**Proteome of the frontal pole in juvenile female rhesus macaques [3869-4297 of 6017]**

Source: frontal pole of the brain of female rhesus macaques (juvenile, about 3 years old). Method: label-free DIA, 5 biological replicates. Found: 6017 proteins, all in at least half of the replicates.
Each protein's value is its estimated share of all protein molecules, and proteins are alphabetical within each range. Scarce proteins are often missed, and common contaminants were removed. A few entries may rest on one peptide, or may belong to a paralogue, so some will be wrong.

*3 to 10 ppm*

| id | protein |
| --- | --- |
| A0A1D5Q082 |  |
| A0A1D5Q1G2 |  |
| A0A1D5Q2F0 |  |
| A0A1D5Q3I6 |  |
| A0A1D5Q477 |  |
| A0A1D5Q4A3 |  |
| A0A1D5Q4R0 |  |
| A0A1D5Q5D5 |  |
| A0A1D5Q5I4 |  |
| A0A1D5Q761 |  |
| A0A1D5Q7C5 |  |
| A0A1D5Q7Z2 |  |
| A0A1D5Q8L9 |  |
| A0A1D5QA49 |  |
| A0A1D5QAW1 |  |
| A0A1D5QBE1 |  |
| A0A1D5QDD6 |  |
| A0A1D5QE17 |  |
| A0A1D5QG27 |  |
| A0A1D5QHR8 |  |
| A0A1D5QIS4 |  |
| A0A1D5QJW4 |  |
| A0A1D5QKC3 |  |
| A0A1D5QKS3 |  |
| A0A1D5QKY0 |  |
| A0A1D5QMA6 |  |
| A0A1D5QN20 |  |
| A0A1D5QNG0 |  |
| A0A1D5QQY0 |  |
| A0A1D5QU46 |  |
| A0A1D5QUD4 |  |
| A0A1D5QUF7 |  |
| A0A1D5QZ11 |  |
| A0A1D5R1M7 |  |
| A0A1D5R1Z8 |  |
| A0A1D5R2J8 |  |
| A0A1D5R3J7 |  |
| A0A1D5R6M4 |  |
| A0A1D5R6Y2 |  |
| A0A1D5R823 |  |
| A0A1D5RAG9 |  |
| A0A1D5RBQ9 |  |
| A0A1D5RFZ9 |  |
| A0A1D5RI56 |  |
| A0A1D5RIU6 |  |
| A0A1D5RIV1 |  |
| A0A1D5RJM4 |  |
| A0A1D5RK01 |  |
| AACS | Acetoacetyl-CoA synthetase |
| ABHD14B | Putative protein-lysine deacylase ABHD14B |
| ACBD3 | Golgi resident protein GCP60 |
| ACBD6 | Acyl-CoA-binding domain-containing protein 6 |
| ACIN1 | Apoptotic chromatin condensation inducer in the nucleus |
| ACSM3 | medium-chain acyl-CoA ligase |
| ADI1 | Acireductone dioxygenase |
| ADRA2A | Alpha-2A adrenergic receptor |
| AGO2 | Protein argonaute-2 |
| AGTPBP1 | Cytosolic carboxypeptidase 1 |
| ALOX15 | Arachidonate 15-lipoxygenase |
| ANKRD63 | Ankyrin repeat domain 63 |
| ANLN | Anillin |
| APBB3 | Steroid receptor RNA activator 1 |
| ARB2A | ARB2 cotranscriptional regulator A |
| ARHGAP33 | Rho GTPase activating protein 33 |
| ARHGEF4 | Rho guanine nucleotide exchange factor 4 isoform a |
| ARHGEF6 | Rho guanine nucleotide exchange factor 6 |
| ARL10 | ADP ribosylation factor like GTPase 10 |
| ARMC9 | LisH domain-containing protein ARMC9 |
| ARMT1 | Sugar phosphate phosphatase |
| ARRB2 | Beta-arrestin-2 |
| ASTN2 | Astrotactin-2 |
| ATE1 | Arginyl-tRNA--protein transferase 1 |
| ATG5 | Autophagy protein 5 |
| ATRN | Attractin |
| BCAP29 | tRNA-dihydrouridine(20a/20b) synthase [NAD(P)+]-like |
| BICD1 | BICD cargo adaptor 1 |
| BMERB1 | BMERB domain containing 1 |
| BORCS5 | BLOC-1-related complex subunit 5 |
| BPNT2 | Golgi-resident adenosine 3',5'-bisphosphate 3'-phosphatase |
| BRCC3 | Lys-63-specific deubiquitinase |
| BTF3 | Transcription factor BTF3 |
| C12H2orf69 | Chromosome 12 C2orf69 homolog |
| C18orf8 | Regulator of MON1-CCZ1 complex |
| C2CD2 | C2 calcium dependent domain containing 2 |
| C9orf72 | C9orf72-SMCR8 complex subunit |
| CABP1 | Calcium-binding protein 1 isoform 3 |
| CACNG7 | Voltage-dependent calcium channel gamma-7 subunit |
| CAD | Carbamoyl-phosphate synthetase 2, aspartate transcarbamylase, and dihydroorotase |
| CALCOCO1 | Calcium-binding and coiled-coil domain-containing protein 1 |
| CARS2 | Probable cysteine--tRNA ligase, mitochondrial |
| CBL | E3 ubiquitin-protein ligase CBL |
| CBX3 | Chromobox 3 |
| CCDC88A | Coiled-coil domain containing 88A |
| CCDC9 | Coiled-coil domain containing 9 |
| CCNYL1 | Cyclin Y like 1 |
| CCSAP | Centriole, cilia and spindle associated protein |
| CD82 | Tetraspanin |
| CENPV | Centromere protein V |
| CERS6 | Ceramide synthase 6 |
| CFDP1 | Craniofacial development protein 1 |
| CHST9 | Carbohydrate sulfotransferase |
| CLCN3 | Chloride channel protein |
| CLSTN3 | Calsyntenin-3 |
| CMC1 | COX assembly mitochondrial protein |
| CNOT2 | CCR4-NOT transcription complex subunit 2 |
| CNTN6 | Contactin 6 |
| COBL | Cordon-bleu WH2 repeat protein |
| COG5 | Conserved oligomeric Golgi complex subunit 5 |
| COMMD2 | COMM domain containing 2 |
| COPG2 | Coatomer subunit gamma |
| CPLX3 | Complexin-3 |
| CREB1 | cAMP responsive element binding protein 1 |
| CRHBP | Corticotropin-releasing factor-binding protein |
| CSK | Tyrosine-protein kinase |
| CSMD1 | CUB and Sushi multiple domains 1 |
| CSNK1A1 | Casein kinase I isoform alpha |
| CTNNBL1 | Beta-catenin-like protein 1 |
| DAAM1 | Disheveled-associated activator of morphogenesis 1 |
| DENND10 | DENN domain containing 10 |
| DENND1A | DENN domain containing 1A |
| DENND4B | DENN domain containing 4B |
| DGKE | Diacylglycerol kinase |
| DIAPH2 | Diaphanous related formin 2 |
| DNAJB5 | DnaJ heat shock protein family (Hsp40) member B5 |
| DNLZ | DNL-type zinc finger |
| DOCK5 | Dedicator of cytokinesis 5 |
| DPP7 | Dipeptidyl peptidase 2 |
| DPY19L1 | Dpy-19 like C-mannosyltransferase 1 |
| DRG1 | Developmentally-regulated GTP-binding protein 1 |
| EBI3 | Ankyrin repeat domain 24 |
| EFNB3 | Ephrin-B3 |
| EGK_00602 | Cytosolic 5'-nucleotidase 1A |
| EGK_01643 | Bifunctional glutamate/proline--tRNA ligase |
| EGK_02794 | Armadillo repeat protein deleted in velo-cardio-facial syndrome |
| EGK_03208 | Ethanolamine kinase |
| EGK_03441 | Pleckstrin homology domain containing A5 |
| EGK_03515 | Tyrosine--tRNA ligase |
| EGK_03985 | Transmembrane protein 43 |
| EGK_04169 | Glycolipid transfer protein |
| EGK_04494 | Sodium channel protein |
| EGK_05469 | Mannosyl-oligosaccharide glucosidase |
| EGK_05532 | Large ribosomal subunit protein bL35m |
| EGK_07118 | Thymocyte nuclear protein 1 |
| EGK_07722 | Endoplasmic reticulum metallopeptidase 1 |
| EGK_08523 | Medium-chain acyl-CoA ligase ACSF2, mitochondrial |
| EGK_09122 | Fatty acid synthase |
| EGK_10340 | Kelch-like protein 26 |
| EGK_10932 | C2 domain-containing protein |
| EGK_11172 | Ig-like domain-containing protein |
| EGK_13352 | Large ribosomal subunit protein mL39 |
| EGK_14004 | DUF4097 domain-containing protein |
| EGK_14419 | Ribosyldihydronicotinamide dehydrogenase [quinone] |
| EGK_14450 | Desmoplakin |
| EGK_15245 | Nesprin-1 |
| EGK_15363 | Receptor-type tyrosine-protein phosphatase kappa |
| EGK_16402 | Zinc finger RNA-binding protein |
| EGK_17680 | Secretory carrier-associated membrane protein |
| EGK_17842 | Protein unc-45 homolog A |
| EGK_18195 | DDHD domain-containing protein |
| EGK_18416 | GOLD domain-containing protein |
| EGK_18954 | Transcription elongation factor |
| EGK_19037 | RPE-spondin |
| EGK_19345 | Protein scribble homolog |
| EGK_19547 | MAGUK p55 subfamily member 7 |
| EGK_19777 | ATP-dependent RNA helicase SUPV3L1, mitochondrial |
| EGK_20242 | Hydroxyacyl-CoA dehydrogenase trifunctional multienzyme complex subunit beta |
| EGK_20446 | Synapsin-1 |
| EIF2B4 | Translation initiation factor eIF2B subunit delta |
| EIF5B | Eukaryotic translation initiation factor 5B |
| ELMO2 | Engulfment and cell motility 2 |
| ELP3 | Elongator complex protein 3 |
| EMC3 | ER membrane protein complex subunit 3 |
| EMC7 | Endoplasmic reticulum membrane protein complex subunit 7 |
| EML2 | Echinoderm microtubule-associated protein-like 2 isoform 1 |
| ENKD1 | Glucose-fructose oxidoreductase domain-containing protein 2 |
| F11R | Junctional adhesion molecule A |
| F6QTW0 |  |
| F6RYI5 |  |
| F6TLR3 |  |
| F6U2S2 |  |
| F6W8Q9 |  |
| F6WN61 |  |
| F6WXI6 |  |
| F6XVA9 |  |
| F7A4L9 |  |
| F7CUI1 |  |
| F7FF32 |  |
| F7FQN1 |  |
| F7G9T2 |  |
| F7GF13 |  |
| F7GK25 |  |
| F7H0S2 |  |
| F7H2Z6 |  |
| F7H5T4 |  |
| F7HJM6 |  |
| F7HMG3 |  |
| F7HT67 |  |
| F7HTX7 |  |
| FAM103A1 | RNA guanine-7 methyltransferase activating subunit |
| FAM177A1 | Family with sequence similarity 177 member A1 |
| FBXO3 | F-box only protein 3 |
| FBXO7 | F-box only protein 7 |
| FEN1 | Flap endonuclease 1 |
| FITM2 | Fat storage-inducing transmembrane protein 2 |
| FLAD1 | FAD synthase |
| FLII | Protein flightless-1 homolog |
| FLNC | Filamin C |
| FRMD4A | FERM domain containing 4A |
| FRY | FRY microtubule binding protein |
| G3BP1 | Ras GTPase-activating protein-binding protein 1 |
| G7NC63 |  |
| GABRA5 | Gamma-aminobutyric acid receptor subunit alpha-5 |
| GALK1 | Galactokinase |
| GALNS | N-acetylgalactosamine-6-sulfatase |
| GALNT16 | Polypeptide N-acetylgalactosaminyltransferase |
| GATB | Glutamyl-tRNA(Gln) amidotransferase subunit B, mitochondrial |
| GBE1 | 1,4-alpha-glucan-branching enzyme |
| GFPT1 | Glutamine--fructose-6-phosphate aminotransferase [isomerizing] 1 |
| GGACT | Gamma-glutamylaminecyclotransferase |
| GOSR1 | Golgi SNAP receptor complex member 1 |
| GPAA1 | Glycosylphosphatidylinositol anchor attachment 1 |
| GRIP1 | Glutamate receptor interacting protein 1 |
| GRM5 | Metabotropic glutamate receptor 5 |
| GTF2A1 | Ral transcription factor IIA subunit 1 |
| GUCY1A1 | Guanylate cyclase soluble subunit alpha-1 |
| GUF1 | GTP binding elongation factor GUF1 |
| H9FPF5 |  |
| H9FUN4 |  |
| H9H302 | Immunoglobulin lambda variable 3-9 |
| H9Z3K0 |  |
| HACE1 | E3 ubiquitin-protein ligase HACE1 |
| HCLS1 | Hematopoietic lineage cell-specific protein |
| HEATR5B | HEAT repeat-containing protein 5B |
| HECTD3 | E3 ubiquitin-protein ligase HECTD3 |
| HGSNAT | Heparan-alpha-glucosaminide N-acetyltransferase |
| HID1 | HID1 domain containing |
| HIP1R | Huntingtin-interacting protein 1-related protein |
| HMGA1 | High mobility group protein HMG-I/HMG-Y |
| HPX | Hemopexin |
| HSPA2 | Heat shock-related 70 kDa protein 2 |
| HTRA1 | Serine protease HTRA1 |
| IGSF3 | Immunoglobulin superfamily member 3 |
| IPO9 | Importin 9 |
| IQSEC3 | IQ motif and SEC7 domain-containing protein 3 |
| ISYNA1 | Inositol-3-phosphate synthase 1 |
| JAGN1 | Protein jagunal homolog 1 |
| KCNA3 | Potassium voltage-gated channel subfamily A member 3 |
| KCNA4 | Potassium voltage-gated channel subfamily A member 4 |
| KCNJ10 | ATP-sensitive inward rectifier potassium channel 10 |
| KCNJ4 | Potassium inwardly rectifying channel subfamily J member 4 |
| KCTD21 | BTB/POZ domain-containing protein KCTD21 |
| KIAA1462 | Junctional cadherin 5 associated |
| KSR1 | Kinase suppressor of ras 1 |
| LAMC3 | Laminin subunit gamma-3 |
| LARS2 | leucine--tRNA ligase |
| LOC114674453 | AAA+ ATPase domain-containing protein |
| LOC698874 | Protocadherin alpha subfamily C, 2 |
| LOC712324 | COMM domain containing 4 |
| LPCAT1 | Lysophosphatidylcholine acyltransferase 1 |
| LRFN4 | Leucine-rich repeat and fibronectin type-III domain-containing protein 4 |
| LRPAP1 | LDL receptor related protein associated protein 1 |
| LRRC8B | Leucine rich repeat containing 8 VRAC subunit B |
| LRRC8E | Volume-regulated anion channel subunit LRRC8E |
| LSM14A | LSM14A mRNA processing body assembly factor |
| LSS | Terpene cyclase/mutase family member |
| LXN | Latexin |
| LYRM9 | LYR motif containing 9 |
| LYSMD3 | LysM and putative peptidoglycan-binding domain-containing protein 3 |
| MAEA | E3 ubiquitin-protein transferase MAEA |
| MAST3 | non-specific serine/threonine protein kinase |
| MBD3 | Cytochrome b-c1 complex subunit 10 |
| MBLAC1 | Metallo-beta-lactamase domain-containing protein 1 |
| MCUR1 | Mitochondrial calcium uniporter regulator 1 |
| MEF2D | Myocyte enhancer factor 2D |
| MEGF9 | Multiple epidermal growth factor-like domains protein 9 |
| MERTK | Tyrosine-protein kinase Mer |
| MON2 | Protein MON2 homolog |
| MRI1 | Methylthioribose-1-phosphate isomerase |
| MROH1 | Maestro heat like repeat family member 1 |
| MRPL14 | Large ribosomal subunit protein uL14m |
| MRPL24 | Large ribosomal subunit protein uL24m |
| MRPL28 | Large ribosomal subunit protein bL28m |
| MRPL46 | Large ribosomal subunit protein mL46 |
| MRPL54 | Large ribosomal subunit protein mL54 |
| MRPS15 | Small ribosomal subunit protein uS15m |
| MRPS22 | Mitochondrial ribosomal protein S22 |
| MRPS25 | Small ribosomal subunit protein mS25 |
| MRPS31 | Small ribosomal subunit protein mS31 |
| MSI1 | RNA-binding protein Musashi homolog 1 |
| MTCP1NB | Cx9C motif-containing protein 4 |
| MYL1 | Myosin light chain 1/3, skeletal muscle isoform |
| MYL9 | Myosin light chain 9 |
| MYO9A | Unconventional myosin-IXa |
| NACAD | NAC alpha domain containing |
| NAPEPLD | N-acyl-phosphatidylethanolamine-hydrolyzing phospholipase D |
| NOP56 | Nucleolar protein 56 |
| NOS1 | Nitric oxide synthase 1 |
| NT5C2 | Cytosolic purine 5'-nucleotidase |
| NUDT15 | Nucleotide triphosphate diphosphatase NUDT15 |
| NUMA1 | Nuclear mitotic apparatus protein 1 |
| NYAP1 | Neuronal tyrosine phosphorylated phosphoinositide-3-kinase adaptor 1 |
| OGFOD3 | 2-oxoglutarate and iron-dependent oxygenase domain-containing protein 3 |
| OGFR | Opioid growth factor receptor |
| ORM1 | Alpha-1-acid glycoprotein |
| PAG1 | Phosphoprotein associated with glycosphingolipid-enriched microdomains 1 |
| PBXIP1 | Pre-B-cell leukemia transcription factor-interacting protein 1 |
| PDZD8 | PDZ domain-containing protein 8 |
| PELO | Protein pelota homolog |
| PHKA1 | Phosphorylase b kinase regulatory subunit |
| PHYHD1 | Phytanoyl-CoA dioxygenase domain-containing protein 1 |
| PIGK | GPI-anchor transamidase |
| PIP4P2 | Phosphatidylinositol-4,5-bisphosphate 4-phosphatase |
| PIP5KL1 | Phosphatidylinositol 4-phosphate 5-kinase-like protein 1 |
| PIPOX | Peroxisomal sarcosine oxidase |
| PISD | Phosphatidylserine decarboxylase proenzyme, mitochondrial |
| PITPNM2 | Phosphatidylinositol transfer protein membrane associated 2 |
| PITRM1 | Presequence protease, mitochondrial |
| PNN | Pinin |
| POMK | Protein O-mannose kinase |
| PPP1R12C | Protein phosphatase 1 regulatory subunit 12C |
| PPP1R16A | Protein phosphatase 1 regulatory subunit 16A |
| PRKAA2 | 5'-AMP-activated protein kinase catalytic subunit alpha-2 |
| PRKAB2 | 5'-AMP-activated protein kinase subunit beta-2 |
| PRMT2 | Protein arginine N-methyltransferase 2 |
| PRRC2C | Proline rich coiled-coil 2C |
| PTS | 6-pyruvoyl tetrahydrobiopterin synthase |
| PYCR3 | Pyrroline-5-carboxylate reductase |
| QRSL1 | Glutamyl-tRNA(Gln) amidotransferase subunit A, mitochondrial |
| RAB17 | Ras-related protein Rab-17 |
| RAB9B | small monomeric GTPase |
| RABGEF1 | Rab5 GDP/GTP exchange factor |
| RAD54L2 | Helicase ARIP4 |
| RAP2C | Ras-related protein Rap-2 |
| RASA1 | Ras GTPase-activating protein 1 |
| RBM17 | Splicing factor 45 |
| RIMS2 | Regulating synaptic membrane exocytosis 2 |
| RIT1 | small monomeric GTPase |
| RNF170 | E3 ubiquitin-protein ligase RNF170 |
| ROBO2 | Roundabout guidance receptor 2 |
| RPRD1A | Regulation of nuclear pre-mRNA domain-containing protein |
| SAMHD1 | Deoxynucleoside triphosphate triphosphohydrolase SAMHD1 |
| SBF2 | SET binding factor 2 |
| SCG5 | Neuroendocrine protein 7B2 |
| SCOC | Short coiled-coil protein |
| SERPINA3 | Alpha-1-antichymotrypsin |
| SERPINE2 | Glia-derived nexin |
| SESTD1 | SEC14 domain and spectrin repeat-containing protein 1 |
| SF3A1 | Splicing factor 3A subunit 1 |
| SH2D3C | SH2 domain-containing protein 3C isoform a |
| SIPA1L1 | Signal induced proliferation associated 1 like 1 |
| SLC25A18 | Mitochondrial glutamate carrier 2 |
| SLC25A44 | Solute carrier family 25 member 44 |
| SLC35F1 | Solute carrier family 35 member F1 |
| SLITRK5 | SLIT and NTRK like family member 5 |
| SMARCA2 | SWI/SNF related, matrix associated, actin dependent regulator of chromatin, subfamily a, member 2 |
| SMARCE1 | SWI/SNF-related matrix-associated actin-dependent regulator of chromatin subfamily E member 1 |
| SMPD1 | Sphingomyelin phosphodiesterase |
| SMU1 | WD40 repeat-containing protein SMU1 |
| SNN | Stannin |
| SNW1 | SNW domain-containing protein 1 |
| SNX15 | Sorting nexin-15 |
| SNX32 | Sorting nexin |
| SON | Protein SON isoform F |
| SORBS3 | Sorbin and SH3 domain containing 3 |
| SPARC | SPARC |
| SPATA2 | Spermatogenesis-associated protein 2 |
| SPATA2L | Spermatogenesis-associated protein 2-like protein |
| SPRED2 | Sprouty-related, EVH1 domain-containing protein 2 |
| SRP72 | Signal recognition particle 72 |
| SSH3 | protein-serine/threonine phosphatase |
| STAR | U6 snRNA-associated Sm-like protein LSm1 |
| STRADA | STE20-related kinase adapter protein alpha |
| STX5 | Syntaxin-5 |
| STX8 | Syntaxin-8 |
| SUPT16H | FACT complex subunit |
| SYMPK | Symplekin |
| TAMALIN | General receptor for phosphoinositides 1-associated scaffold protein |
| TAOK2 | Serine/threonine-protein kinase TAO2 |
| TAPT1 | Transmembrane anterior posterior transformation 1 |
| TBC1D9B | TBC1 domain family member 9B |
| TCERG1 | Transcription elongation regulator 1 |
| TECPR2 | Tectonin beta-propeller repeat containing 2 |
| TENM2 | Teneurin-2 |
| TENM3 | Teneurin-3 |
| TFCP2 | Transcription factor CP2 |
| TFE3 | Transcription factor E3 |
| TFRC | Transferrin receptor protein 1 |
| TGFBRAP1 | Transforming growth factor beta receptor associated protein 1 |
| TIMM21 | Mitochondrial import inner membrane translocase subunit Tim21 |
| TMEM106B | Transmembrane protein 106B |
| TMEM126B | Transmembrane protein 126B |
| TMEM55B | Phosphatidylinositol-4,5-bisphosphate 4-phosphatase |
| TMX2 | Thioredoxin-related transmembrane protein 2 |
| TOR1AIP2 | Torsin A interacting protein 2 |
| TOR1B | Torsin family 1 member B |
| TRAPPC11 | Trafficking protein particle complex subunit 11 |
| TRAPPC9 | Trafficking protein particle complex subunit 9 |
| TSC1 | Hamartin isoform 1 |
| TSPYL5 | Testis-specific Y-encoded-like protein 5 |
| TTC19 | Tetratricopeptide repeat protein 19, mitochondrial |
| TTPAL | Alpha-tocopherol transfer protein-like |
| TUSC3 | Tumor suppressor candidate 3 |
| TXNDC5 | Thioredoxin domain-containing protein 5 |
| UBE2E1 | E2 ubiquitin-conjugating enzyme |
| UBE2F | Ubiquitin conjugating enzyme E2 F (putative) |
| UBE2Q1 | E2 ubiquitin-conjugating enzyme |
| UBE3C | Ubiquitin-protein ligase E3C |
| UCHL3 | Ubiquitin carboxyl-terminal hydrolase |
| UCK1 | Uridine-cytidine kinase |
| UCKL1 | Uridine-cytidine kinase |
| USP47 | Ubiquitin carboxyl-terminal hydrolase 47 |
| VAMP4 | Vesicle-associated membrane protein 4 |
| VKORC1L1 | vitamin-K-epoxide reductase (warfarin-sensitive) |
| VPS35L | VPS35 endosomal protein-sorting factor-like |
| VPS41 | Vacuolar protein sorting-associated protein 41 homolog |
| WASH1 | WAS protein family homolog 1 |
| WDR41 | WD repeat-containing protein 41 |
| WDR5 | WD repeat domain 5 |
| WDR54 | WD repeat domain 54 |
| WWP1 | E3 ubiquitin-protein ligase |
| XPOT | Exportin-T |
| YIPF4 | Protein YIPF |
| YIPF5 | Protein YIPF |
| YOD1 | Ubiquitin thioesterase OTU |
| YTHDF1 | YTH domain-containing family protein |
| ZFAND2B | AN1-type zinc finger protein 2B |
| ZMPSTE24 | CAAX prenyl protease |
| ZNF326 | DBIRD complex subunit ZNF326 |
| ZNF365 | Protein ZNF365 isoform A |